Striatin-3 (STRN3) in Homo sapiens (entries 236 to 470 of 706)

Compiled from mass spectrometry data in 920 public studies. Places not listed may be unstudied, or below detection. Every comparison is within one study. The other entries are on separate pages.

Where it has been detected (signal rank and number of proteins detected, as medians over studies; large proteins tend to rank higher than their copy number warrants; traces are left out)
• iPSC-derived midbrain progenitor cells [no. 2600 of 6700 (1 study)]
• myocardium [no. 1700 of 2800 (1 study)]
• myoblasts [no. 1900 of 3400 (1 study)]
• dermal microvascular endothelial cells [no. 2600 of 6700 (2 studies, 2000 to 3200)]
• QBI-293 cells [no. 2700 of 7000 (1 study)]
• JHOC-5 cells [no. 2700 of 6900 (2 studies, 1900 to 3500)]
• visceral adipose tissue [no. 1600 of 2500 (1 study)]
• HFF-1 cells (Homo sapiens with Monkeypox virus) [no. 1800 of 3000 (1 study)]
• HEK293T cells [no. 2400 of 5600 (38 studies, middle half 2200 to 2700)]
• DLD-1 cells [no. 2200 of 4600 (7 studies, 1200 to 3300)]
• BE(2)-C cells [no. 2400 of 5400 (2 studies, 2000 to 2800)]
• B cells [no. 2200 of 4900 (2 studies, 1900 to 2600)]
• MCF7 and T47D cells [no. 2800 of 7400 (1 study)]
• N/TERT keratinocytes [no. 2200 of 4700 (1 study)]
• myoblasts (Homo sapiens with Zika virus) [no. 1800 of 3300 (1 study)]
• HUVEC [no. 2600 of 6500 (5 studies, 2000 to 3500)]
• NCI-H838 cells [no. 1800 of 3100 (1 study)]
• meibomian gland carcinoma cells [no. 2000 of 3800 (1 study)]
• Hs 578T cells [no. 2400 of 5600 (2 studies, 1900 to 2900)]
• leukemic stem/progenitor cells [no. 2900 of 7800 (1 study)]
• MCF-7 cells [no. 2400 of 5600 (24 studies, middle half 2200 to 2800)]
• cerebral cortex [no. 2400 of 5500 (4 studies, 1500 to 3400)]
• D283 Med cells [no. 3200 of 9600 (1 study)]
• ovarian clear cell carcinoma cells [no. 2500 of 6100 (1 study)]
• NCI-H23 cells [no. 2400 of 5400 (2 studies, 1600 to 3200)]
• skin-derived mast cells [no. 2100 of 4100 (1 study)]
• 293T cells [no. 2800 of 7600 (1 study)]
• craniopharyngioma [no. 2000 of 3600 (1 study)]
• right atrial appendage [no. 2100 of 3900 (1 study)]
• dental pulp stem cells [no. 2200 of 4400 (1 study)]
• LPS141 cells [no. 2700 of 6600 (1 study)]
• colon mucosa [no. 2300 of 4900 (1 study)]
• MCF10A cells [no. 2800 of 7200 (5 studies, 2200 to 3700)]
• skeletal muscle fibers [no. 1600 of 2400 (1 study)]
• 293T cells (Homo sapiens with Severe acute respiratory syndrome coronavirus 2) [no. 2900 of 7600 (1 study)]
• articular chondrocytes [no. 2800 of 7200 (1 study)]
• colon submucosa/wall [no. 1800 of 3000 (1 study)]
• 22Rv1 cells [no. 2400 of 5100 (7 studies, 1200 to 3400)]
• HMEC-1 cells [no. 1900 of 3300 (1 study)]
• CD4+ T cells [no. 2900 of 7700 (2 studies, 2000 to 3900)]
• Caco-2 cells (Homo sapiens with Severe acute respiratory syndrome coronavirus 2) [no. 2400 of 5200 (3 studies, 2000 to 2800)]
• iPSC-derived podocytes [no. 1900 of 3400 (1 study)]
• neural progenitor cells [no. 2700 of 6500 (4 studies, 850 to 3200)]
• LX-2 cells [no. 2800 of 7300 (2 studies, 2800 to 2900)]
• urothelial tumor cells [no. 2000 of 3700 (1 study)]
• double-positive cells [no. 2500 of 5800 (1 study)]
• iPSC-derived midbrain dopaminergic neurons [no. 2800 of 6800 (2 studies, 2700 to 2800)]
• HT-1080 cells [no. 2700 of 6600 (4 studies, 2200 to 3700)]
• T24 cells [no. 2500 of 5700 (3 studies, 1400 to 2900)]
• cortical organoids [no. 2300 of 4900 (4 studies, 1200 to 2600)]
• iPSC-derived macrophages [no. 2900 of 7200 (2 studies, 2400 to 3300)]
• pheochromocytoma cells [no. 2000 of 3600 (1 study)]
• femoral artery [no. 2000 of 3600 (1 study)]
• NCH82 cells [no. 1700 of 2600 (1 study)]
• Patu-T cells [no. 1800 of 2800 (1 study)]
• UM-UC-3 cells [no. 2400 of 5200 (1 study)]
• NALM-6 cells [no. 3000 of 8100 (1 study)]
• frontal cortex [no. 2000 of 3700 (3 studies, 2000 to 4600)]
• glioblastoma cells [no. 2800 of 6800 (4 studies, 2300 to 3700)]
• urinary bladder [no. 2300 of 4600 (1 study)]
• LGG275 astrocytoma cells [no. 2500 of 5300 (1 study)]
• MEG-01 cells [no. 2900 of 7300 (2 studies, 2300 to 3500)]
• BT-20 cells [no. 3100 of 8100 (1 study)]
• iPSC-derived astrocytes (Homo sapiens with JC polyomavirus) [no. 3000 of 7600 (1 study)]
• skin organoid epidermis [no. 2900 of 7100 (1 study)]
• trophectoderm-like cells [no. 3200 of 8600 (1 study)]
• HEK293 cells [no. 2900 of 7000 (33 studies, middle half 2200 to 3300)]
• WM239A cells [no. 2900 of 7200 (1 study)]
• neurons [no. 2600 of 5800 (1 study)]
• aortic smooth muscle cells [no. 2500 of 5300 (1 study)]
• SH-SY5Y cells [no. 3000 of 7500 (11 studies, middle half 2800 to 3600)]
• proximal tubular epithelial cells [no. 2700 of 6400 (1 study)]
• pancreatic tumor [no. 3100 of 8200 (2 studies, 3000 to 3300)]
• HMC3 cells [no. 3100 of 8100 (2 studies, 2700 to 3500)]
• SK-N-BE(2) cells (Homo sapiens with Human alphaherpesvirus 3) [no. 2600 of 5600 (1 study)]
• cartilage chondrocytes [no. 1900 of 3100 (1 study)]
• Calu-3 cells (Homo sapiens with Severe acute respiratory syndrome coronavirus 2) [no. 3000 of 7400 (3 studies, 2900 to 3900)]
• iPS cells [no. 2300 of 4300 (3 studies, 1900 to 2600)]
• JJN-3 cells [no. 3200 of 8400 (1 study)]
• THP-1 macrophages [no. 2600 of 5500 (3 studies, 2500 to 3200)]
• OECM-1 cells [no. 2800 of 6700 (1 study)]
• PNT1A cells [no. 2500 of 5300 (1 study)]
• WaGa cells (Homo sapiens with Merkel cell polyomavirus) [no. 2200 of 4200 (1 study)]
• OV231 cells [no. 2900 of 7200 (1 study)]
• memory T cells [no. 2600 of 5500 (1 study)]
• 92-1 cells [no. 1900 of 2900 (1 study)]
• MD55A3 cells [no. 3000 of 7700 (1 study)]
• AML blasts [no. 2600 of 5800 (2 studies, 2600 to 2700)]
• granulosa cells [no. 2400 of 4600 (3 studies, 2100 to 3200)]
• bladder cancer cell lines [no. 2400 of 4900 (1 study)]
• olfactory bulb [no. 1800 of 2700 (1 study)]
• Ramos cells [no. 2600 of 5500 (4 studies, 2500 to 4700)]
• ARPE-19 cells [no. 2800 of 6600 (2 studies, 2300 to 3300)]
• pelvis [no. 2600 of 5400 (1 study)]
• internal thoracic artery endothelial cells [no. 1900 of 3000 (1 study)]
• kidney organoids [no. 2200 of 3800 (2 studies, 2100 to 2200)]
• SW1990 cells [no. 3000 of 7000 (1 study)]
• BeWo b30 cells [no. 2200 of 4000 (1 study)]
• mature monocyte-derived dendritic cells [no. 2200 of 3800 (1 study)]
• CA1 region of hippocampus [no. 2600 of 5300 (1 study)]
• OCI-Ly1 cells [no. 3200 of 7900 (1 study)]
• MKL-1 cells (Homo sapiens with Merkel cell polyomavirus) [no. 2200 of 3900 (1 study)]
• paraganglioma [no. 2100 of 3500 (1 study)]
• 143B cells [no. 2400 of 4500 (1 study)]
• head and neck squamous cell carcinoma tumor [no. 3400 of 9200 (1 study)]
• pericytes [no. 2900 of 6500 (1 study)]
• pluripotent stem cells [no. 2700 of 5600 (1 study)]
• RC-K8 cells [no. 3200 of 7800 (1 study)]
• lung [no. 2600 of 5300 (4 studies, 1900 to 3400)]
• DKFZ-BT66 cells [no. 2700 of 5700 (1 study)]
• H9 embryonic stem cells [no. 2400 of 4600 (1 study)]
• Hs 766T cells [no. 1900 of 2700 (1 study)]
• tumor [no. 2800 of 6200 (1 study)]
• left ventricle myocardium [no. 1900 of 2700 (1 study)]
• prostate cancer cells [no. 3300 of 8400 (2 studies, 3000 to 3600)]
• U251 cells [no. 2900 of 6600 (2 studies, 2400 to 3500)]
• KM12C cells [no. 3000 of 6800 (1 study)]
• KBM-7 cells [no. 3100 of 7500 (1 study)]
• skin [no. 2400 of 4300 (4 studies, 1700 to 2800)]
• T47D cells [no. 2400 of 4300 (6 studies, 1600 to 3700)]
• Huh1 cells [no. 2800 of 5900 (2 studies, 2200 to 3300)]
• pancreatic stellate cells [no. 2400 of 4200 (1 study)]
• RH36 cells [no. 2400 of 4300 (1 study)]
• MDA-MB-231 cells [no. 2700 of 5700 (22 studies, middle half 2000 to 3200)]
• peripheral blood leukemia cells [no. 2700 of 5600 (3 studies, 2200 to 3500)]
• adipose-derived stem cells [no. 2000 of 3100 (1 study)]
• aortic endothelial cells [no. 3400 of 8600 (1 study)]
• hippocampus [no. 2400 of 4200 (3 studies, 2100 to 2500)]
• brain microvascular endothelial cells [no. 2600 of 4900 (5 studies, 1900 to 2700)]
• HUVEC-CS cells [no. 2800 of 5900 (1 study)]
• blood outgrowth endothelial cells [no. 3300 of 8300 (1 study)]
• pancreatic duct-like organoids [no. 2600 of 5200 (2 studies, 2500 to 2800)]
• DAOY cells [no. 3100 of 7000 (1 study)]
• brain [no. 2600 of 4900 (4 studies, 2200 to 3900)]
• A673 cells [no. 2800 of 5900 (2 studies, 2600 to 3000)]
• skull bone marrow [no. 2400 of 4300 (1 study)]
• THP-1 macrophages (Homo sapiens with Vaccinia virus) [no. 3100 of 7200 (1 study)]
• pancreatic neuroendocrine neoplasm [no. 3100 of 7000 (1 study)]
• monocyte-derived mature dendritic cells (Homo sapiens with Human alphaherpesvirus 1) [no. 2300 of 3900 (1 study)]
• colorectal cancer organoids [no. 2900 of 6200 (3 studies, 2100 to 4000)]
• MIA PaCa-2 cells [no. 2800 of 5600 (10 studies, middle half 2400 to 3200)]
• SNU-387 cells [no. 2900 of 6300 (2 studies, 2900 to 3000)]
• A549 cells (Homo sapiens with Severe acute respiratory syndrome coronavirus 2) [no. 2200 of 3600 (3 studies, 1900 to 2400)]
• T-ALL cells [no. 3200 of 7500 (1 study)]
• SW480 cells [no. 3100 of 6900 (7 studies, 1800 to 3800)]
• AML cells [no. 2900 of 6000 (3 studies, 2000 to 3100)]
• SET-2 cells [no. 2900 of 5900 (1 study)]
• telencephalic organoids [no. 2900 of 5900 (1 study)]
• endometrium [no. 2300 of 4000 (1 study)]
• pericytes (Homo sapiens with Severe acute respiratory syndrome coronavirus 2) [no. 3000 of 6500 (1 study)]
• dentate gyrus [no. 2600 of 4900 (1 study)]
• bone marrow mesenchymal progenitor cells [no. 2200 of 3500 (1 study)]
• NCI-H1568 cells [no. 3200 of 7200 (1 study)]
• pancreas [no. 3000 of 6300 (2 studies, 2800 to 3100)]
• liver endothelial cells [no. 3400 of 8400 (1 study)]
• SK-HEP-1 cells [no. 2300 of 3600 (1 study)]
• DKFZ-BT40 cells [no. 2800 of 5600 (1 study)]
• HL-60 cells [no. 2800 of 5600 (2 studies, 2400 to 3200)]
• pericytes (Homo sapiens with Human immunodeficiency virus 1 with Severe acute respiratory syndrome coronavirus 2) [no. 3000 of 6500 (1 study)]
• SW48 cells [no. 2200 of 3400 (1 study)]
• germinal vesicle oocytes [no. 2900 of 6000 (1 study)]
• MDA-MB-468 cells [no. 3500 of 8800 (2 studies, 3400 to 3700)]
• 2102Ep cells [no. 2100 of 3200 (1 study)]
• SNU-423 cells [no. 3100 of 6600 (1 study)]
• foreskin fibroblasts [no. 2100 of 3000 (3 studies, 960 to 3800)]
• SK-MEL-2 cells [no. 3100 of 6600 (1 study)]
• brain organoids (Homo sapiens with Oropouche virus) [no. 2800 of 5200 (1 study)]
• nasal mucosa [no. 2400 of 4000 (1 study)]
• spleen [no. 2200 of 3200 (1 study)]
• blood neutrophils [no. 2400 of 3800 (5 studies, 710 to 3000)]
• brain endothelial cells [no. 3500 of 8500 (1 study)]
• occipital cortex [no. 2400 of 3800 (1 study)]
• soleus muscle [no. 2600 of 4700 (2 studies, 1900 to 3300)]
• KM12 cells [no. 2800 of 5500 (2 studies, 1600 to 4100)]
• SK-N-BE(2)-C cells [no. 2600 of 4700 (1 study)]
• HBEC3-KT cells [no. 2600 of 4600 (1 study)]
• H460 cells [no. 3100 of 6500 (1 study)]
• HFFF2 cells (Homo sapiens with Human betaherpesvirus 5) [no. 3200 of 6800 (1 study)]
• NIH:OVCAR-3 cells [no. 2700 of 4900 (1 study)]
• monocyte-derived mature dendritic cells [no. 2400 of 3900 (1 study)]
• carotid atherosclerotic plaque [no. 2600 of 4400 (1 study)]
• SW620 cells [no. 3200 of 6800 (3 studies, 3000 to 3300)]
• HEL92.1.7 cells [no. 3000 of 5800 (1 study)]
• OE33 cells [no. 2900 of 5500 (1 study)]
• temporal lobe [no. 2400 of 3800 (1 study)]
• HT-29 cells [no. 3600 of 8300 (4 studies, 2100 to 5700)]
• epidermis of skin equivalent [no. 2400 of 3700 (1 study)]
• Caki-2 cells [no. 2200 of 3300 (1 study)]
• cardiac endothelial cells [no. 3600 of 8400 (1 study)]
• acute myeloid leukemia cells [no. 2600 of 4300 (1 study)]
• ES-2 cells [no. 2700 of 4800 (1 study)]
• MFM223 and MDA-MB-231 cells [no. 3300 of 6900 (1 study)]
• white matter [no. 3300 of 6900 (1 study)]
• lung endothelial cells [no. 3600 of 8500 (1 study)]
• Ewing sarcoma cells [no. 3400 of 7300 (1 study)]
• IMR-90 cells [no. 3400 of 7500 (1 study)]
• Tig120 fibroblasts [no. 2300 of 3500 (1 study)]
• lung tumor [no. 3000 of 5700 (4 studies, 2300 to 3400)]
• JSQ-3 cells [no. 2300 of 3300 (1 study)]
• imBMEP-A cells [no. 2400 of 3500 (1 study)]
• chronic lymphocytic leukemia cells [no. 2500 of 4000 (2 studies, 2200 to 2900)]
• A-498 cells [no. 3400 of 7400 (1 study)]
• A375 cells [no. 3100 of 6200 (10 studies, middle half 3100 to 3500)]
• mobilized peripheral blood CD34+ cells [no. 3700 of 8300 (1 study)]
• gastric cancer cell lines [no. 3500 of 7500 (1 study)]
• Calu-3 cells [no. 3500 of 7400 (2 studies, 3100 to 3800)]
• NCI-H292 cells [no. 3100 of 6000 (1 study)]
• Flp-In T-REx 293 cells [no. 3700 of 8300 (1 study)]
• mature monocyte-derived dendritic cells (Homo sapiens with human herpesvirus 2) [no. 2500 of 3800 (1 study)]
• LOUCY cells [no. 2500 of 3600 (1 study)]
• C3A cells [no. 2400 of 3400 (1 study)]
• entorhinal cortex [no. 2800 of 4800 (1 study)]
• KYSE-270 cells [no. 3700 of 8300 (1 study)]
• HFFF2 cells [no. 3300 of 6700 (1 study)]
• kidney endothelial cells [no. 3800 of 8500 (1 study)]
• Ishikawa cells [no. 3000 of 5400 (2 studies, 2700 to 3300)]
• exocrine pancreas parenchyma [no. 3100 of 5900 (1 study)]
• skin tumor [no. 3300 of 6500 (1 study)]
• Ewing sarcoma xenograft tumors (Homo sapiens with Mus musculus) [no. 3100 of 5600 (1 study)]
• jejunal enteroids [no. 3400 of 6700 (1 study)]
• Kasumi-1 cells [no. 2800 of 4500 (3 studies, 2100 to 3600)]
• temporal artery [no. 2700 of 4200 (1 study)]
• colon cancer cells [no. 3200 of 6100 (1 study)]
• thyroid gland [no. 2700 of 4100 (2 studies, 2500 to 2800)]
• liver sinusoidal endothelial cells [no. 3400 of 6800 (1 study)]
• THP-1 cells [no. 3300 of 6100 (6 studies, 2800 to 3900)]
• VCaP cells [no. 3300 of 6300 (2 studies, 3200 to 3400)]
• HPNE cells [no. 2900 of 4900 (1 study)]
• occipital artery [no. 2700 of 4200 (1 study)]
• substantia nigra [no. 3000 of 5000 (2 studies, 2700 to 3200)]
• K562 cells [no. 3500 of 6900 (16 studies, middle half 3100 to 4000)]
• luminal progenitor cells [no. 3200 of 5800 (1 study)]
• liver [no. 3000 of 5100 (9 studies, middle half 2800 to 3400)]
• N/TERT-1 keratinocytes [no. 3500 of 6900 (1 study)]
• HCCLM3 cells [no. 3200 of 5800 (1 study)]